**DNA damage-binding protein 1 (5574598), Aedes aegypti [A0A1S4F1P1]**

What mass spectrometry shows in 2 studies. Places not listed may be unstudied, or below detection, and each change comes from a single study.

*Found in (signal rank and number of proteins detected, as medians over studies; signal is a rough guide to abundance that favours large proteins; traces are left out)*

testis (Aedes aegypti with Wolbachia pipientis)  no. 470 of 2400 (1 study)
embryo (Aedes aegypti with Wolbachia pipientis)  no. 410 of 1000 (1 study)
Aag-2 cells (Aedes aegypti with Chikungunya virus)  no. 660 of 1300 (1 study)
Aag-2 cells  no. 750 of 1400 (1 study)